Vascular cell adhesion protein 1 (Vcam1), Mus musculus

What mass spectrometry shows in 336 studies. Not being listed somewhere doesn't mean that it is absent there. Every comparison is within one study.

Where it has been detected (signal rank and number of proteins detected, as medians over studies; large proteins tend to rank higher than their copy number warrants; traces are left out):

lung fibroblasts; rank 190 of 7100 (1 study)
cardiac endothelial cells; rank 160 of 2100 (1 study)
aortic arch; rank 180 of 1700 (1 study)
urine; rank 98 of 500 (6 studies, 67 to 180)
liver sinusoidal endothelial cells; rank 420 of 6500 (1 study)
splenic red pulp macrophages; rank 460 of 6400 (1 study)
blood serum; rank 160 of 680 (4 studies, 140 to 240)
lymph node fibroblastic reticular cells; rank 340 of 2800 (1 study)
ascites; rank 260 of 1500 (2 studies, 250 to 260)
skin fibroblasts; rank 490 of 5400 (1 study)
fibroblasts; rank 620 of 7900 (1 study)
pulmonary artery smooth muscle cells; rank 420 of 2200 (1 study)
blood plasma; rank 210 of 490 (15 studies, middle half 180 to 250)
MEF cells; rank 710 of 5100 (1 study)
middle cerebral artery; rank 350 of 1100 (1 study)
cerebrospinal fluid; rank 370 of 1100 (7 studies, 310 to 500)
amniotic fluid; rank 260 of 530 (1 study)
spleen; rank 1000 of 7000 (10 studies, middle half 610 to 1200)
primary myoblasts; rank 900 of 5000 (2 studies, 430 to 1400)
superior mesenteric artery; rank 630 of 2400 (1 study)
small mesenteric artery; rank 430 of 1100 (1 study)
hippocampal slice culture; rank 560 of 1800 (1 study)
abscess interface (Mus musculus with Staphylococcus aureus); rank 640 of 2200 (1 study)
lung adenocarcinoma cells; rank 1000 of 5500 (1 study)
synovial fluid; rank 620 of 2000 (1 study)
pericytes; rank 1000 of 5000 (1 study)
tenocytes; rank 1200 of 6200 (1 study)
bronchoalveolar lavage fluid; rank 540 of 1300 (2 studies, 430 to 640)
thoracic aorta; rank 1400 of 7900 (1 study)
iKras PDAC cells; rank 1200 of 5100 (1 study)
kidney abscess (Mus musculus with Staphylococcus aureus); rank 790 of 2100 (1 study)
AML12 cells; rank 1200 of 4100 (3 studies, 1000 to 2500)
gonadal adipose tissue; rank 1500 of 6400 (1 study)
testis; rank 1500 of 5500 (8 studies, middle half 1300 to 2000)
kidney cortex; rank 890 of 1800 (1 study)
aortic root; rank 1000 of 2400 (1 study)
ML-1 cells; rank 1800 of 7000 (1 study)
embryo head; rank 1900 of 7400 (1 study)
astrocytes; rank 1800 of 6800 (2 studies, 1200 to 2400)
prefrontal cortex; rank 1600 of 5600 (4 studies, 1000 to 2100)
C2C12 myotubes; rank 1600 of 5400 (2 studies, 940 to 2300)
cecal submucosal edema; rank 1000 of 2100 (1 study)
embryonic fibroblasts; rank 1800 of 6400 (18 studies, middle half 1300 to 2800)
bone marrow; rank 1500 of 4400 (4 studies, 390 to 1700)
pancreatic cancer cells; rank 2000 of 7100 (1 study)
CLU177 cells; rank 1500 of 4100 (1 study)
brain; rank 1900 of 5800 (32 studies, middle half 1500 to 2500)
large intestine; rank 2100 of 7300 (1 study)
thalamus; rank 2300 of 8800 (1 study)
nucleus accumbens; rank 1800 of 5400 (1 study)
lineage-negative bone marrow cells; rank 1600 of 4000 (1 study)
tendon; rank 1200 of 2300 (1 study)
femur; rank 2000 of 6200 (1 study)
brain endothelial cells; rank 1900 of 5500 (3 studies, 1400 to 4400)
3T3-L1 adipocytes; rank 1400 of 3000 (1 study)
dentate gyrus; rank 1600 of 3800 (2 studies, 1400 to 1800)
muscle stem cells; rank 2000 of 5900 (2 studies, 1500 to 2600)
cerebral microvessels; rank 1300 of 2300 (1 study)
reprogrammed hepatocytes; rank 1700 of 3800 (1 study)
cortical cultures; rank 1800 of 4200 (1 study)
aorta; rank 1600 of 3600 (5 studies, 570 to 1900)
visceral adipose tissue; rank 2600 of 8700 (1 study)
NIH-3T3 cells; rank 2200 of 6200 (2 studies, 1100 to 3300)
cerebral cortex; rank 2200 of 6300 (11 studies, middle half 1900 to 2800)
LLC cells; rank 2100 of 5500 (1 study)
corpus callosum; rank 2000 of 5100 (2 studies, 1900 to 2100)
anterior presomitic mesoderm; rank 2500 of 7500 (1 study)
C2C12 cells; rank 2200 of 6100 (2 studies, 1500 to 3000)
lung tumor; rank 2200 of 5500 (1 study)
cortex; rank 2200 of 5400 (2 studies, 1900 to 2400)
forearm bone; rank 2400 of 6400 (1 study)
lung; rank 2200 of 5800 (17 studies, middle half 1700 to 2700)
subcutaneous white adipose tissue; rank 2500 of 7100 (2 studies, 1500 to 3500)
pelvis; rank 2300 of 6100 (1 study)
hippocampal graft (Homo sapiens with Mus musculus); rank 2600 of 7600 (1 study)
hippocampus; rank 2200 of 5200 (25 studies, middle half 1600 to 2600)
neuroblastoma tumor; rank 2900 of 8200 (2 studies, 2500 to 3200)
calvarial osteoblasts; rank 2300 of 4800 (1 study)
muscle; rank 1900 of 3500 (1 study)
gonadal white adipocytes; rank 2900 of 7600 (1 study)
subcutaneous adipose tissue; rank 3100 of 8700 (1 study)
thymus; rank 2900 of 7900 (2 studies, 2800 to 3100)
cardiac outflow tract; rank 2700 of 6200 (1 study)
circle of Willis; rank 2200 of 4000 (1 study)
somites; rank 3000 of 7500 (1 study)
cortical thymic epithelial cells; rank 1900 of 2900 (1 study)
KP-1 cells; rank 2100 of 3600 (1 study)
kidney glomerulus; rank 3300 of 8800 (1 study)
calvaria; rank 2400 of 4600 (1 study)
hippocampal neurons; rank 3100 of 7300 (2 studies, 2700 to 3400)
small intestine; rank 2600 of 5200 (1 study)
heart; rank 2600 of 4800 (9 studies, middle half 1900 to 3000)
brown adipose tissue; rank 3400 of 7900 (1 study)
posterior presomitic mesoderm; rank 3300 of 7400 (1 study)
neural retina; rank 3000 of 6200 (2 studies, 2700 to 3400)
kidney; rank 3000 of 5900 (12 studies, middle half 2400 to 4300)
spinal cord; rank 2800 of 5300 (2 studies, 2100 to 3500)
right atrium; rank 2900 of 5500 (1 study)
liver; rank 3000 of 6000 (22 studies, middle half 2000 to 4000)
epididymal white adipose tissue; rank 3100 of 6200 (3 studies, 2500 to 4100)
striatum; rank 3100 of 6100 (6 studies, 1500 to 4400)
fetal liver HSPCs; rank 2500 of 3800 (1 study)
hypothalamus; rank 3300 of 6700 (4 studies, 2400 to 3500)
frontal cortex; rank 3000 of 5400 (2 studies, 2300 to 3800)
retina; rank 3200 of 6100 (5 studies, 2000 to 4200)
glomerulus; rank 3600 of 7400 (2 studies)
cortico-hippocampal neurons; rank 2600 of 3800 (1 study)
cardiomyocytes; rank 3100 of 5500 (1 study)
cortical cultures (Mus musculus with Human alphaherpesvirus 1); rank 2700 of 4100 (1 study)
neocortex; rank 3100 of 5100 (1 study)
skeletal muscle; rank 3800 of 7500 (2 studies)
left atrium; rank 3300 of 5500 (1 study)
cerebellum; rank 3600 of 6500 (4 studies, 3300 to 4900)
sciatic nerve; rank 3800 of 6700 (2 studies, 3600 to 3900)
heart left ventricle; rank 3300 of 5100 (1 study)
jejunum; rank 4100 of 7600 (2 studies, 3400 to 4700)
preosteoclasts; rank 3500 of 5600 (1 study)
colon; rank 4400 of 8200 (4 studies, 2100 to 5900)
embryonic cerebral cortex; rank 3600 of 5300 (1 study)
stomach; rank 4500 of 7700 (3 studies, 2300 to 5100)
forebrain; rank 4500 of 7600 (1 study)
spinal cord macrophages; rank 4700 of 8400 (1 study)
glomeruli; rank 5400 of 9700 (1 study)
cortical astrocytes; rank 4500 of 6500 (1 study)
cortical neurons; rank 4600 of 6900 (1 study)
mammary xenograft tumor (Homo sapiens with Mus musculus); rank 5100 of 8100 (1 study)
ovary; rank 5300 of 7900 (1 study)

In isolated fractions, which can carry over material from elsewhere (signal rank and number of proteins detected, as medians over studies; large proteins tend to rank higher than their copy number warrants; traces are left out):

8661 pancreatic cancer cells, culture medium; rank 38 of 2600 (1 study)
brain endothelial cells, extracellular vesicles; rank 57 of 4900 (1 study)
pancreatic cancer cells, cell surface; rank 25 of 590 (1 study)
9091 pancreatic cancer cells, culture medium; rank 82 of 2700 (1 study)
spleen, integral membranes; rank 100 of 2200 (1 study)
embryonic fibroblasts, cell surface; rank 75 of 970 (2 studies, 14 to 140)
blood serum, LDL; rank 70 of 400 (1 study)
reprogrammed hepatocytes, culture medium; rank 150 of 1700 (1 study)
hepatic stellate cells, membranes; rank 260 of 3900 (1 study)
pancreatic cancer cells, culture medium; rank 220 of 2800 (1 study)
blood serum, HDL; rank 130 of 610 (1 study)
brain endothelial cells, culture medium; rank 240 of 2000 (1 study)
cortical cultures, culture medium; rank 280 of 2500 (1 study)
cortical cultures, culture medium (Mus musculus with Human alphaherpesvirus 1); rank 290 of 2600 (1 study)
astrocytes, culture medium; rank 340 of 3400 (1 study)
blood serum, glycoprotein enrichment; rank 160 of 600 (1 study)
3T3-J2 fibroblasts, culture medium; rank 260 of 1100 (1 study)
cerebral cortex, synaptosomes; rank 690 of 6400 (2 studies, 490 to 880)
small intestinal epithelial cells, membranes; rank 760 of 6400 (1 study)
hippocampus, synaptosomes; rank 720 of 4800 (3 studies, 420 to 800)
Engelbreth-Holm-Swarm sarcoma, extracellular matrix; rank 440 of 1600 (1 study)
cerebral cortex, synaptoneurosomes; rank 1000 of 8600 (1 study)
iKras PDAC cells, RNA-bound proteins (OOPS interface); rank 510 of 2200 (1 study)
embryonic fibroblasts, membranes; rank 730 of 3700 (1 study)
cerebral cortex, cytosol; rank 1100 of 8200 (1 study)
hippocampus, cytosol; rank 1300 of 7800 (1 study)
gonadal white adipocytes, culture medium; rank 1400 of 6900 (1 study)
brain, synaptic vesicles; rank 940 of 3100 (1 study)
brain, membranes; rank 1100 of 4300 (2 studies, 940 to 1300)
brain microvessels, microvascular fragments; rank 2100 of 9100 (1 study)
C2C12 cells, cytoplasm; rank 1900 of 6900 (1 study)

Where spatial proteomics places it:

plasma membrane; cortical neurons

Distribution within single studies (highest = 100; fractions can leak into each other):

right atrium 100, left atrium 74, left ventricle 35, right ventricle 31
brain 100, kidney 45, liver 31
brain 100, kidney 47, liver 42
spleen 100, bone marrow 57, brain 30, lung 26, down to small intestine 10
dorsal spinal cord 100, sciatic nerve 74, paw skin 44, dorsal root ganglion 39
fractions of 4T1 cells: motile vesicles 100, small extracellular vesicles 55, 2800 g pellet 40, blebbisomes 34, down to large extracellular vesicles 33

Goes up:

low-quality vs standard-quality feeder layer, medium at 6 h — conditioned medium of lethally irradiated mouse 3T3-J2 fibroblast feeder cells — 2.3× (n=3)
low-quality vs standard-quality feeder layer, medium at 16 h — conditioned medium of lethally irradiated mouse 3T3-J2 fibroblast feeder cells — 2× (n=3)
Lactobacillus reuteri lysate vs untreated, day 8 of differentiation — 3T3-L1 adipocytes differentiated in culture — 1.8× (n=4)
obese vs lean mice, ultracentrifugation-isolated AdEVs — adipocyte-derived extracellular vesicles from epididymal white adipose tissue of male C57BL/6J mice, isolated by ultracentrifugation — 4.2× (n=4)
day 17 vs day 11 — amniotic fluid of mouse fetuses — 3.3× (n=3)
LPS (4 h) vs saline — aorta of C57BL/6J mice — 4.4× (n=3)
high-fat diet vs normal chow diet — aorta arch of adult male Ldlr-/- mice — 4.8× (n=5)
high-fat diet vs regular chow diet, 3 months — aorta of Ldlr-deficient mice — 3.5× (n=4)
high-fat diet vs regular chow diet, 6 months — aorta of Ldlr-deficient mice — 18× (n=4)
LmnaG609G/G609G progeria (Mmp13+/+) vs wild type — aortic arch of 10-week-old mice (formalin-fixed, paraffin-embedded) — 2.3× (n=5)
anti-IgM + anti-CD40 + IL-4 (40 h) vs naive — B cells purified from lymph nodes of adult C57BL/6 mice — quantified only in IgM + CD40 + IL-4 (n=3)
5 days after Trypanosoma brucei brucei infection vs before infection, in haptoglobin-knockout mice — blood plasma of haptoglobin-knockout mice — 3.5× (n=4)
12 days after Trypanosoma brucei brucei infection vs before infection, in control Black mice — blood plasma of C57BL/6 (Black) mice — 5.3× (n=3)
12 days after Trypanosoma brucei brucei infection vs before infection, in haptoglobin-knockout mice — blood plasma of haptoglobin-knockout mice — 3.9× (n=3)
H. pylori gavage (4 weeks) vs water gavage — serum of mice — 1.8× (n=6)
Compound 27 Elovl1 inhibitor (5 days) vs vehicle — cytoplasmic fraction of bone marrow cells from INR leukemic mice co-cultured with bone marrow endothelial cells — 4.1× (n=3)
Compound 27 Elovl1 inhibitor (7 days) vs vehicle — membrane fraction of bone marrow cells from INR leukemic mice co-cultured with bone marrow endothelial cells — 2.2× (n=3)
LPS (48 h) vs unchallenged, mannose receptor knockout mice — bronchoalveolar lavage fluid of mice — 2.4×
germline Ucp1 knockout vs wild type — brown adipose tissue of adult mice — 1.4× (n=8)
A30P alpha-synuclein transgenic vs wild type, at 18 months of age — cerebrospinal fluid of mice — 2.3× (n=6)
18 months vs 3 months of age, A30P transgenic — cerebrospinal fluid of mice — 2.6× (n=6)
lysolecithin lesion at 7 dpi vs no injection — corpus callosum of mice — 1.9× (n=4)
lysolecithin lesion at 14 dpi vs no injection — corpus callosum of mice — 2.5× (n=5)
CYLD-deficient vs wild-type, day 3 of reprogramming — mouse embryonic fibroblasts and early iPSC colonies during reprogramming with Yamanaka factors — 2.5× (n=3)
CYLD-deficient vs wild-type, day 4 of reprogramming — mouse embryonic fibroblasts and early iPSC colonies during reprogramming with Yamanaka factors — 1.5× (n=3)
Clpp knockout vs control, both with non-targeting siRNA — immortalized mouse embryonic fibroblasts — 3× (n=3)
Clpp knockout plus Lonp1 knockdown vs control — immortalized mouse embryonic fibroblasts — 1.6× (n=3)
Dmxl1 and Dmxl2 double knockout vs control sgRNA — conditioned Opti-MEM medium (secretome) of doxycycline-induced Cas9 mouse embryonic fibroblasts — 6.3× (n=5)
Sindbis-eGFP vector (72 h) vs PBS injection — organotypic hippocampal slice cultures from C57BL/6 mouse pups — 1.8× (n=6)
unilateral ureteral obstruction vs sham operation — kidney of adult mice — quantified only in UUO (n=5)
sepsis-associated acute kidney injury vs sepsis without kidney injury, both 24 h after LPS — kidney of adult male C57BL/6 mice — 2.6× (n=6)
liver-specific Uox knockout vs control — kidney of mice with hepatocyte-specific Uox deletion and control mice — 2.4× (n=6)
CDAHFD vs regular chow — liver of mice — 2.8× (n=6)
CCl4 vs olive oil control — liver of male C57BL/6 mice — 1.7× (n=3)
advanced NASH (fibrotic) vs normal — liver of mice — 2.5× (n=8)
hepatocyte-specific Atg7 knockout vs control — cytoplasmic fraction of livers from 3-month-old C57BL/6 mice — 7.9×
fast food-mimicking diet vs low-fat diet, both at 22 °C for 24 weeks — liver of adult male mice — 2.7× (n=6)
high-fat diet vs normal chow diet — liver of mice — 1.9× (n=8)
LPS vs saline control — lung of adult male C57BL/6 mice — 1.9× (n=3)
LPS plus insulin vs saline control — lung of adult male C57BL/6 mice — 1.8× (n=3)
day 21 vs day 7 of osteogenic differentiation — matrix vesicles isolated from extracellular matrix of MC3T3-E1 mouse osteoblast cultures — 1.5× (n=3)
cerulein-induced acute pancreatitis vs sham — pancreas of mice — 1.7× (n=6)
14-week-old vs 4-week-old females — sciatic nerve of C57BL/6J mice — 1.5× (n=3)
imiquimod with vehicle gel vs vehicle gel only — back skin of adult mice — 2× (n=6)
glutamatergic neuron-specific Fbxo7 knockout vs wild type — synaptic membrane fraction from striatum of mice — 1.9× (n=3)
Mov10l1 conditional knockout vs littermate control — testes of adult mice — 1.8× (n=5)

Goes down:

trametinib plus nintedanib (3 days) vs untreated — secreted proteins in concentrated culture supernatant of mouse 9091 pancreatic cancer cells — 1.5× (n=3)
trametinib plus nintedanib (7 days) vs untreated — secreted proteins in concentrated culture supernatant of mouse 9091 pancreatic cancer cells — 2.1× (n=3)
GATA-2 -77 enhancer mutant vs wild type — FACS-sorted blood progenitor cells from mice — 5.3× (n=3)
malaria-associated ARDS at 7 days post-infection vs uninfected control — TCA/acetone-precipitated serum of adult male DBA/2 mice — 1.9× (n=4)
malaria-associated ARDS at 9 days post-infection vs uninfected control — TCA/acetone-precipitated serum of adult male DBA/2 mice — 1.9× (n=4)
oxaliplatin (50 uM, 48 h) vs vehicle — cultured dorsal root ganglion explants of adult wild-type mice — 1.8× (n=4)
day 3 vs day 0 of reprogramming, wild-type — mouse embryonic fibroblasts and early iPSC colonies during reprogramming with Yamanaka factors — 5.1× (n=3)
day 3 vs day 0 of reprogramming, CYLD-deficient — mouse embryonic fibroblasts and early iPSC colonies during reprogramming with Yamanaka factors — 4.3× (n=3)
Lonp1 siRNA knockdown (48 h) vs non-targeting siRNA — immortalized mouse embryonic fibroblasts — quantified only in control (n=3)
Lonp1 siRNA knockdown vs non-targeting siRNA, both in Clpp knockout cells — immortalized mouse embryonic fibroblasts — 1.7× (n=3)
Ctu1 knockout vs control, both with 50 nM rapamycin — mouse EPP2 pancreatic cancer cells with doxycycline-induced Cas9 — 1.8× (n=5)
Elp3 knockout vs control, both with 50 nM rapamycin — mouse EPP2 pancreatic cancer cells with doxycycline-induced Cas9 — 1.5× (n=5)
medium from Atg7 knockout adipocytes vs medium from wild type adipocytes, both on high-fat diet — medium conditioned for 24 h by gonadal white adipose tissue adipocytes from high-fat-diet-fed mice — 2.7× (n=4)
6-AN/Cys@ZIF-8 (24 h) vs untreated — mouse Hepa1-6 hepatoma cells — 2× (n=4)
Kras G12D induction (doxycycline 24 h) vs uninduced — RNA-crosslinked protein interface fraction (OOPS) of mouse iKras pancreatic ductal adenocarcinoma cells — 1.5× (n=6)
Kras G12D induction (doxycycline 24 h) vs uninduced — organic phase (non-RNA-bound) protein fraction (OOPS) of mouse iKras pancreatic ductal adenocarcinoma cells — 2.2× (n=8)
NPLC0393 vs no NPLC0393, both with CCl4 — liver of male C57BL/6 mice — 1.5× (n=3)
4 weeks vs 1 week of age — liver of C57BL/6J mice — 3.1× (n=10)
E15.5 vs E14 — neocortex lysate of CD-1 mice — 1.8× (n=3)
BB94 vs DMSO — conditioned medium of cultured pancreatic cancer cells derived from KPCP mouse tumors — 3.4× (n=3)
24 h 2D culture of primary hepatocytes vs whole liver — primary hepatocytes isolated from liver of adult male C57BL/6NTac mice and 2D-cultured vs liver of adult male C57BL/6NTac mice — 4.2× (n=8)
ERK inhibitor (24 h) vs DMSO — primary myoblasts isolated from mouse gastrocnemius muscle and expanded in culture — 52× (n=3)
anti-IL-17RA antibody vs vehicle gel, both with imiquimod — back skin of adult mice — 1.7× (n=6)
human aromatase overexpression (AROM+) vs wild type — testis of 11-month-old male mice — 4.1× (n=3)

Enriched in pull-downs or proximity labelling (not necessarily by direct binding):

anti-IgLON5 antibody-induced IgLON5 cluster proximity labeling vs control IgG labeling — primary hippocampal neurons from wild-type neonatal mice cultured to DIV12, biotinylated by antibody-guided proximity labeling — 4.6× (n=4)
VCAM1 co-IP vs control IgG co-IP — anti-VCAM1 and control IgG co-immunoprecipitations from hippocampal synaptosomes of mice — quantified only in VCAM1 IP (n=4)

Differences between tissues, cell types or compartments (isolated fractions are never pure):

MoVes vs small EVs — extracellular vesicles from mouse 4T1 breast cancer cells — 2× higher (n=3)
MoVes vs large EVs — extracellular vesicles from mouse 4T1 breast cancer cells — 2.5× higher (n=3)
cerebellum vs hippocampus, males — Mus musculus synaptic membranes — 2.7× lower (n=4)
cerebellum vs frontal cortex — Mus musculus — 1.7× lower (n=8)
dorsal spinal cord vs dorsal root ganglia — Mus musculus — 2.6× higher (n=6)
kidney vs brain — Mus musculus — 2.2× lower (n=2)
kidney vs brain — Mus musculus — 2.1× lower (n=2)
left atrium vs left ventricle — heart tissue of mice — 1.9× higher (n=3)
liver vs brain — Mus musculus — 3.3× lower (n=2)
liver vs brain — Mus musculus — 2.4× lower (n=2)
lung vs liver, ZT7 — Mus musculus nuclear extract — 18× higher (n=3)
lung vs liver, ZT10 — Mus musculus nuclear extract — 6.6× higher (n=3)
right atrium vs right ventricle — heart tissue of mice — 3.2× higher (n=3)

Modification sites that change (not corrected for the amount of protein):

S165 phosphorylation (P29533): 450 mOsm/l medium vs 350 mOsm/l control, both at 37 °C — quiescent primary lung fibroblasts from mice, grown to confluence in culture — 1.5× lower (n=2)
S166 phosphorylation (P29533): dexamethasone vs untreated, both insulin-stimulated — mouse 3T3-L1 adipocytes differentiated in culture — 2.8× lower (n=4)
S166 phosphorylation (P29533): TNF vs untreated, both insulin-stimulated — mouse 3T3-L1 adipocytes differentiated in culture — 16× higher (n=4)
S166 phosphorylation (P29533): dexamethasone vs untreated, both unstimulated — mouse 3T3-L1 adipocytes differentiated in culture — 2.3× lower (n=4)
S166 phosphorylation (P29533): TNF vs untreated, both unstimulated — mouse 3T3-L1 adipocytes differentiated in culture — 16× higher (n=4)
S166 phosphorylation (P29533): HBSS starvation (1 h) vs fed DMEM, in ULK1-re-expressing cells — ULK1/ULK2 double knockout mouse embryonic fibroblasts — 2.1× lower (n=5)
S166 phosphorylation (P29533): 450 mOsm/l medium vs 350 mOsm/l control, both at 37 °C — quiescent primary lung fibroblasts from mice, grown to confluence in culture — 1.3× lower (n=2)
S166 phosphorylation (P29533): Fgfr2 lacking exon 18 overexpression vs GFP — mouse NMuMG mammary epithelial cells stably expressing the indicated construct — 2.4× lower (n=4)
S166 phosphorylation (P29533): Fgfr2 lacking exon 18 vs full-length Fgfr2 — mouse NMuMG mammary epithelial cells stably expressing the indicated construct — 2.3× lower (n=4)
S166 phosphorylation (P29533): Fgfr2 lacking exon 18 fused to Bicc1 vs full-length Fgfr2 fused to Bicc1 — mouse NMuMG mammary epithelial cells stably expressing the indicated construct — 3.6× lower (n=3)
Y729 phosphotyrosine (P29533): Fgfr2 lacking exon 18 vs full-length Fgfr2 — mouse NMuMG mammary epithelial cells stably expressing the indicated construct — 4.7× lower (n=3)